## LL-2,6-Diaminopimelic acid

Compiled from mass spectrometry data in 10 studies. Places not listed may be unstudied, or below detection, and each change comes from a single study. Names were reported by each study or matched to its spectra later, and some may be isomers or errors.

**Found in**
- blood serum (Canis lupus familiaris); 2 studies
- blood plasma (Homo sapiens); 2 studies
- whole animal (Aphaenogaster picea); 1 study
- root (Cynodon transvaalensis with Belonolaimus longicaudatus); 1 study
- liver (Homo sapiens); 1 study
- breast milk (Homo sapiens); 1 study
- blood plasma (Mus musculus); 1 study
- dental plaque (microbial community with Homo sapiens); 1 study

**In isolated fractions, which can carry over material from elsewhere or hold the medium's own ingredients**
- breast milk, fat fraction (Homo sapiens); 1 study
- breast milk, skim fraction (Homo sapiens); 1 study

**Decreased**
- diabetic vs healthy [serum of pet dogs]: 1.6-fold (n=12)